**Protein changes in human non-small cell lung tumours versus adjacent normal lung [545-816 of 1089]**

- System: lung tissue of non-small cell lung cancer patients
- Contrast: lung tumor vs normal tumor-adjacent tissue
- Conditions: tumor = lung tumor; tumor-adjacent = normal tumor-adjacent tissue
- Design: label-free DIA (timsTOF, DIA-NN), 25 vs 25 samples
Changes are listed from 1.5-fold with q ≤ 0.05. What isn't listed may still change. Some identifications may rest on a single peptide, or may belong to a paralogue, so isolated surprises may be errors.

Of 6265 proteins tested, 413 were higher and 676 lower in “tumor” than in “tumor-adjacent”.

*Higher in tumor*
gene name	protein	fold	replicates agreeing
HDLBP	Vigilin	1.6x	23/25
DDX56	Probable ATP-dependent RNA helicase DDX56	1.6x	22/23
PABPC4	Polyadenylate-binding protein 4	1.6x	23/25
MRPS21	Small ribosomal subunit protein bS21m	1.6x	19/22
SLC3A2	Amino acid transporter heavy chain SLC3A2	1.6x	21/25
RBBP6	E3 ubiquitin-protein ligase RBBP6	1.6x	20/24
MRPS18C	Small ribosomal subunit protein bS18m	1.6x	17/19
SFXN1	Sideroflexin-1	1.6x	21/25
RRM1	Ribonucleoside-diphosphate reductase large subunit	1.6x	21/24
B4GALT7	Beta-1,4-galactosyltransferase 7	1.6x	18/21
MED18	Mediator of RNA polymerase II transcription subunit 18	1.6x	15/17
AP1M2	AP-1 complex subunit mu-2	1.6x	15/21
PFKP	ATP-dependent 6-phosphofructokinase, platelet type	1.6x	21/25
DCK	Deoxycytidine kinase	1.6x	20/23
GTF2H4	General transcription factor IIH subunit 4	1.6x	20/21
PNKP	Bifunctional polynucleotide phosphatase/kinase	1.6x	22/24
TMEM70	Transmembrane protein 70, mitochondrial	1.6x	21/24
SRPK1	SRSF protein kinase 1	1.6x	19/23
PDCD11	Protein RRP5 homolog	1.6x	20/25
NIFK	MKI67 FHA domain-interacting nucleolar phosphoprotein	1.6x	19/23
EDF1	Endothelial differentiation-related factor 1	1.6x	23/25
MAN2A1	Alpha-mannosidase 2	1.6x	21/25
AARSD1	Alanyl-tRNA editing protein Aarsd1	1.6x	24/25
STAT1	Signal transducer and activator of transcription 1-alpha/beta	1.6x	19/25
SLC15A4	Solute carrier family 15 member 4	1.6x	17/23
RFC3	Replication factor C subunit 3	1.6x	20/25
MRPS14	Small ribosomal subunit protein uS14m	1.6x	20/24
NRDC	Nardilysin	1.6x	22/24
SSR1	Translocon-associated protein subunit alpha	1.6x	23/25
METAP1	Methionine aminopeptidase 1	1.6x	20/24
IPO13	Importin-13	1.6x	16/16
LDAF1	Lipid droplet assembly factor 1	1.6x	17/19
MFF	Mitochondrial fission factor	1.6x	19/20
MYBBP1A	Myb-binding protein 1A	1.6x	22/25
TMCO1	Calcium load-activated calcium channel	1.6x	21/25
MRPL30	Large ribosomal subunit protein uL30m	1.6x	19/25
MSH2	DNA mismatch repair protein Msh2	1.6x	19/25
ARFGAP1	ADP-ribosylation factor GTPase-activating protein 1	1.6x	23/25
DENND1C	DENN domain-containing protein 1C	1.6x	13/17
XPO5	Exportin-5	1.6x	20/24
PNO1	RNA-binding protein PNO1	1.6x	19/24
LTBP1	Latent-transforming growth factor beta-binding protein 1	1.6x	20/25
BOLA2	BolA-like protein 2	1.6x	21/24
GALNT7	N-acetylgalactosaminyltransferase 7	1.6x	21/24
SLC33A1	Acetyl-coenzyme A transporter 1	1.6x	22/24
CASP3	Caspase-3	1.6x	22/25
SBNO1/SBNO2	Protein strawberry notch homolog 1	1.6x	19/25
WDR70	WD repeat-containing protein 70	1.6x	22/25
RNMT	mRNA cap guanine-N(7) methyltransferase	1.6x	24/25
ACBD3	Golgi resident protein GCP60	1.6x	22/25
HEXIM1	Protein HEXIM1	1.6x	22/24
BAIAP2L1	BAR/IMD domain-containing adapter protein 2-like 1	1.6x	19/24
EMG1	Ribosomal RNA small subunit methyltransferase NEP1	1.6x	21/23
GMDS	GDP-mannose 4,6 dehydratase	1.6x	23/25
CAD	Multifunctional protein CAD	1.6x	21/25
KRR1	KRR1 small subunit processome component homolog	1.6x	17/20
RBM4	RNA-binding protein 4	1.6x	21/25
MOV10	Helicase MOV-10	1.6x	22/24
NCBP2	Nuclear cap-binding protein subunit 2	1.6x	24/25
RPL7L1	Ribosomal protein uL30-like	1.6x	17/19
DERL1	Derlin-1	1.6x	22/25
GTPBP4	GTP-binding protein 4	1.6x	21/25
RPRD1A	Regulation of nuclear pre-mRNA domain-containing protein 1A	1.6x	15/19
SELENOS	Selenoprotein S	1.6x	22/25
HSP90AA4P	Putative heat shock protein HSP 90-alpha A4	1.6x	19/23
MEMO1	Protein MEMO1	1.6x	20/25
TRAM1	Translocating chain-associated membrane protein 1	1.6x	22/24
NDUFAF3	NADH dehydrogenase [ubiquinone] 1 alpha subcomplex assembly factor 3	1.5x	22/24
QTRT2	Queuine tRNA-ribosyltransferase accessory subunit 2	1.5x	19/23
ISY1	Pre-mRNA-splicing factor ISY1 homolog	1.5x	20/23
SLC1A5	Neutral amino acid transporter B(0)	1.5x	21/25
CDKAL1	Threonylcarbamoyladenosine tRNA methylthiotransferase	1.5x	18/22
ATP6AP2	Renin receptor	1.5x	19/24
DNAJB11	DnaJ homolog subfamily B member 11	1.5x	21/25
FAM76B	Protein FAM76B	1.5x	14/20
FBLL1/FBL	RNA 2'-O-methyltransferase FBLL1	1.5x	17/19
NAT10	RNA cytidine acetyltransferase	1.5x	23/25
GPC1	Glypican-1	1.5x	19/25
NAGLU	Alpha-N-acetylglucosaminidase	1.5x	21/25
NAA50	N-alpha-acetyltransferase 50	1.5x	23/25
GBA1	Lysosomal acid glucosylceramidase	1.5x	24/25
TYMP	Thymidine phosphorylase	1.5x	20/25
SDF2	Stromal cell-derived factor 2	1.5x	21/24
CLP1	Polyribonucleotide 5'-hydroxyl-kinase Clp1	1.5x	20/23
GTF2F1	General transcription factor IIF subunit 1	1.5x	20/22
ZNF622	Cytoplasmic 60S subunit biogenesis factor ZNF622	1.5x	22/24
LMAN1	Protein ERGIC-53	1.5x	21/25
BRIX1	Ribosome biogenesis protein BRX1 homolog	1.5x	16/18
LARP4	La-related protein 4	1.5x	19/21
SPCS3	Signal peptidase complex subunit 3	1.5x	20/25
HYOU1	Hypoxia up-regulated protein 1	1.5x	23/25
EDEM3	ER degradation-enhancing alpha-mannosidase-like protein 3	1.5x	18/20
RPL37A	Large ribosomal subunit protein eL43	1.5x	21/25
YTHDF3/YTHDF1/YTHDF2	YTH domain-containing family protein 3	1.5x	23/25
CLPTM1	Putative lipid scramblase CLPTM1	1.5x	22/25
DNMT1	DNA (cytosine-5)-methyltransferase 1	1.5x	24/25
PDXDC1	Pyridoxal-dependent decarboxylase domain-containing protein 1	1.5x	21/25
SEPTIN5	Septin-5	1.5x	20/24
DHX36	ATP-dependent DNA/RNA helicase DHX36	1.5x	21/25
UTP4	U3 small nucleolar RNA-associated protein 4 homolog	1.5x	17/19
UBFD1	Ubiquitin domain-containing protein UBFD1	1.5x	20/23
MSMO1	Methylsterol monooxygenase 1	1.5x	17/21
MRPL24	Large ribosomal subunit protein uL24m	1.5x	22/24
PUS1	Pseudouridylate synthase 1 homolog	1.5x	21/25
CCNK	Cyclin-K	1.5x	23/24
TRIP4	Activating signal cointegrator 1	1.5x	20/21
USP11	Ubiquitin carboxyl-terminal hydrolase 11	1.5x	21/24
SMC4	Structural maintenance of chromosomes protein 4	1.5x	19/22
EEF1G	Elongation factor 1-gamma	1.5x	23/25
RRP1B	Ribosomal RNA processing protein 1 homolog B	1.5x	24/25
MIF	Macrophage migration inhibitory factor	1.5x	24/25
INTS13	Integrator complex subunit 13	1.5x	20/23
TRMT6	tRNA (adenine(58)-N(1))-methyltransferase non-catalytic subunit TRM6	1.5x	19/23
RBM26	RNA-binding protein 26	1.5x	25/25
RIMOC1	RAB7A-interacting MON1-CCZ1 complex subunit 1	1.5x	18/24
PAPOLA	Poly(A) polymerase alpha	1.5x	21/25
BET1L	BET1-like protein	1.5x	22/24
PIK3CD	Phosphatidylinositol 4,5-bisphosphate 3-kinase catalytic subunit delta isoform	1.5x	16/18
HOOK1	Protein Hook homolog 1	1.5x	18/22
TRIM32	E3 ubiquitin-protein ligase TRIM32	1.5x	19/23
EIF2A	Eukaryotic translation initiation factor 2A	1.5x	21/25
SSU72	RNA polymerase II subunit A C-terminal domain phosphatase SSU72	1.5x	21/23
RPF2	Ribosome production factor 2 homolog	1.5x	23/25
EBNA1BP2	Probable rRNA-processing protein EBP2	1.5x	21/24
ZNF598	E3 ubiquitin-protein ligase ZNF598	1.5x	21/24
MFSD5	Molybdate-anion transporter	1.5x	14/17
EIF2B1	Translation initiation factor eIF2B subunit alpha	1.5x	24/25
NUCB2	Nucleobindin-2	1.5x	20/25
ABCF3	ATP-binding cassette sub-family F member 3	1.5x	24/25
DSG2	Desmoglein-2	1.5x	19/25
MRPL23	Large ribosomal subunit protein uL23m	1.5x	21/24
AACS	Acetoacetyl-CoA synthetase	1.5x	21/24
NGDN	Neuroguidin	1.5x	19/21
MAP7	Ensconsin	1.5x	16/19
MRPL14	Large ribosomal subunit protein uL14m	1.5x	19/23
GRWD1	Glutamate-rich WD repeat-containing protein 1	1.5x	22/24

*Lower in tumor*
gene name	name	fold	replicates agreeing
OGN	Mimecan	2.2x	20/25
HPX	Hemopexin	2.2x	21/25
NEGR1	Neuronal growth regulator 1	2.2x	13/17
PKLR	Pyruvate kinase PKLR	2.2x	8/8
SLC27A3	Long-chain fatty acid transport protein 3	2.2x	24/25
PLCD1	1-phosphatidylinositol 4,5-bisphosphate phosphodiesterase delta-1	2.2x	20/23
LLGL2	LLGL scribble cell polarity complex component 2	2.2x	19/22
MMRN1	Multimerin-1	2.2x	19/22
FHOD1	FH1/FH2 domain-containing protein 1	2.2x	24/25
PATJ	InaD-like protein	2.2x	11/13
STXBP1	Syntaxin-binding protein 1	2.2x	21/25
ARHGAP31	Rho GTPase-activating protein 31	2.2x	14/16
BGN	Biglycan	2.2x	20/25
SERPIND1	Heparin cofactor 2	2.2x	20/25
DDAH1	N(G),N(G)-dimethylarginine dimethylaminohydrolase 1	2.2x	22/25
TMT1A	Thiol S-methyltransferase TMT1A	2.2x	22/25
COL6A3	Collagen alpha-3(VI) chain	2.2x	22/25
DOCK4	Dedicator of cytokinesis protein 4	2.2x	22/24
ADD1/ADD2	Alpha-adducin	2.2x	25/25
YOD1	Ubiquitin thioesterase OTU1	2.2x	13/13
FGB	Fibrinogen beta chain	2.2x	19/25
ALDH2	Aldehyde dehydrogenase, mitochondrial	2.2x	23/25
CLDN7	Claudin-7	2.2x	11/15
TSPAN9	Tetraspanin-9	2.2x	19/23
CD99L2	CD99 antigen-like protein 2	2.2x	18/20
ANO6	Anoctamin-6	2.2x	24/25
FGA	Fibrinogen alpha chain	2.2x	20/25
ANXA2	Annexin A2	2.1x	24/25
PRKAR2B	cAMP-dependent protein kinase type II-beta regulatory subunit	2.1x	22/24
PDE5A	cGMP-specific 3',5'-cyclic phosphodiesterase	2.1x	17/22
CD47	Leukocyte surface antigen CD47	2.1x	24/25
TANGO2	Transport and Golgi organization protein 2 homolog	2.1x	23/24
CRTAC1	Cartilage acidic protein 1	2.1x	8/8
LAMA4	Laminin subunit alpha-4	2.1x	22/25
FGG	Fibrinogen gamma chain	2.1x	18/25
NOVA2	RNA-binding protein Nova-2	2.1x	19/21
ANK3	Ankyrin-3	2.1x	21/25
PLAT	Tissue-type plasminogen activator	2.1x	18/20
FABP5	Fatty acid-binding protein 5	2.1x	19/25
ATP2B4	Plasma membrane calcium-transporting ATPase 4	2.1x	24/25
PCYOX1	Prenylcysteine oxidase 1	2.1x	24/25
TMEM63B	Mechanosensitive cation channel TMEM63B	2.1x	23/24
HSDL2	Hydroxysteroid dehydrogenase-like protein 2	2.1x	25/25
AKAP12	A-kinase anchor protein 12	2.1x	20/25
KANK1/KANK2	KN motif and ankyrin repeat domain-containing protein 1	2.1x	18/23
DENND3	DENN domain-containing protein 3	2.1x	18/20
PRELP	Prolargin	2.1x	18/25
GUCY1A2	Guanylate cyclase soluble subunit alpha-2	2.1x	15/15
HSD11B1	11-beta-hydroxysteroid dehydrogenase 1	2.1x	17/22
TSPAN14	Tetraspanin-14	2.1x	21/24
SNTB2	Beta-2-syntrophin	2.1x	23/25
LMCD1	LIM and cysteine-rich domains protein 1	2.1x	24/25
GIMAP1	GTPase IMAP family member 1	2.1x	23/25
MMP28	Matrix metalloproteinase-28	2.1x	8/9
CYP51A1	Lanosterol 14-alpha demethylase	2.1x	21/24
CD302	CD302 antigen	2.1x	22/24
MGLL	Monoglyceride lipase	2.1x	20/25
MACF1	Microtubule-actin cross-linking factor 1, isoforms 1/2/3/4/5	2.1x	24/25
ADGRL2	Adhesion G protein-coupled receptor L2	2.1x	13/16
PALD1	Paladin	2.1x	20/22
APOB	Apolipoprotein B-100	2.1x	21/25
PALMD	Palmdelphin	2.1x	15/18
SGCG	Gamma-sarcoglycan	2.1x	3/3
ITIH5	Inter-alpha-trypsin inhibitor heavy chain H5	2.1x	19/22
UACA	Uveal autoantigen with coiled-coil domains and ankyrin repeats	2.1x	22/24
PTPRM/PTPRK	Receptor-type tyrosine-protein phosphatase mu	2.1x	21/24
F11R	Junctional adhesion molecule A	2.1x	22/25
KBTBD11	Kelch repeat and BTB domain-containing protein 11	2.1x	23/25
LPCAT1	Lysophosphatidylcholine acyltransferase 1	2.1x	19/25
F9	Coagulation factor IX	2x	19/25
ACAA1	3-ketoacyl-CoA thiolase, peroxisomal	2x	22/25
ASAH1	Acid ceramidase	2x	22/25
TMEM119	Transmembrane protein 119	2x	20/24
TPRN	Taperin	2x	12/16
ABI3BP	Target of Nesh-SH3	2x	17/23
DDAH2	Putative hydrolase DDAH2	2x	23/25
ACSL5	Long-chain-fatty-acid--CoA ligase 5	2x	18/25
PARVA	Alpha-parvin	2x	22/25
MYADM	Myeloid-associated differentiation marker	2x	23/24
RSU1	Ras suppressor protein 1	2x	24/25
COL18A1	Collagen alpha-1(XVIII) chain	2x	21/25
GUCY1B1	Guanylate cyclase soluble subunit beta-1	2x	23/24
ALDH1A1	Aldehyde dehydrogenase 1A1	2x	21/25
ADGRF5	Adhesion G protein-coupled receptor F5	2x	17/18
NPC2	NPC intracellular cholesterol transporter 2	2x	23/25
LIMS1	LIM and senescent cell antigen-like-containing domain protein 1	2x	23/25
PLVAP	Plasmalemma vesicle-associated protein	2x	23/24
SLC29A1	Equilibrative nucleoside transporter 1	2x	22/24
S100A4	Protein S100-A4	2x	22/25
ILK	Scaffold protein ILK	2x	22/25
MARCO	Macrophage receptor MARCO	2x	9/10
RBP4	Retinol-binding protein 4	2x	20/25
APOH	Beta-2-glycoprotein 1	2x	21/25
RECK	Reversion-inducing cysteine-rich protein with Kazal motifs	2x	18/21
A1BG	Alpha-1B-glycoprotein	2x	20/25
PRKG1	cGMP-dependent protein kinase 1	2x	18/25
TRIOBP	TRIO and F-actin-binding protein	2x	23/25
C4BPA	C4b-binding protein alpha chain	2x	21/25
DST/MACF1	Dystonin	2x	22/24
BLVRB	Flavin reductase (NADPH)	2x	22/25
ALB	Albumin	2x	23/25
MGP	Matrix Gla protein	2x	20/25
DPYSL4	Dihydropyrimidinase-related protein 4	2x	13/15
VAMP3	Vesicle-associated membrane protein 3	2x	20/23
LPCAT3	Lysophospholipid acyltransferase 5	2x	22/25
AMBP	Protein AMBP	2x	20/25
CEMIP2	Cell surface hyaluronidase CEMIP2	1.9x	21/23
RAB42	Ras-related protein Rab-42	1.9x	10/13
PAG1	Phosphoprotein associated with glycosphingolipid-enriched microdomains 1	1.9x	21/24
CFH	Complement factor H	1.9x	21/25
CRMP1/DPYSL3/DPYSL2	Dihydropyrimidinase-related protein 1	1.9x	23/25
HLA-DRB1/HLA-DPB1	HLA class II histocompatibility antigen, DRB1 beta chain	1.9x	19/25
RAP1A	Ras-related protein Rap-1A	1.9x	24/25
LIMS2	LIM and senescent cell antigen-like-containing domain protein 2	1.9x	11/13
AHSG	Alpha-2-HS-glycoprotein	1.9x	21/25
AIF1L	Allograft inflammatory factor 1-like	1.9x	14/18
AFDN	Afadin	1.9x	22/25
ATP8A1	Phospholipid-transporting ATPase IA	1.9x	18/22
GNG7	Guanine nucleotide-binding protein G(I)/G(S)/G(O) subunit gamma-7	1.9x	15/18
GNB2/GNB4	Guanine nucleotide-binding protein G(I)/G(S)/G(T) subunit beta-2	1.9x	22/25
CLEC3B	Tetranectin	1.9x	21/25
TGFB1I1	Transforming growth factor beta-1-induced transcript 1 protein	1.9x	21/25
C1orf198	Uncharacterized protein C1orf198	1.9x	20/25
EPS8L2	Epidermal growth factor receptor kinase substrate 8-like protein 2	1.9x	22/25
APOA2	Apolipoprotein A-II	1.9x	21/25
ITGA2B	Integrin alpha-IIb	1.9x	15/16
FARP1	FERM, ARHGEF and pleckstrin domain-containing protein 1	1.9x	25/25
CYP27A1	Sterol 26-hydroxylase, mitochondrial	1.9x	22/25
RFTN1	Raftlin	1.9x	24/25
PAPSS2	Bifunctional 3'-phosphoadenosine 5'-phosphosulfate synthase 2	1.9x	22/25
C3	Complement C3	1.9x	21/25
MATN2	Matrilin-2	1.9x	19/22
SEPTIN4	Septin-4	1.9x	20/23
ITGB1	Integrin beta-1	1.9x	24/25
ARHGAP6	Rho GTPase-activating protein 6	1.9x	7/9
GNG12	Guanine nucleotide-binding protein G(I)/G(S)/G(O) subunit gamma-12	1.9x	21/25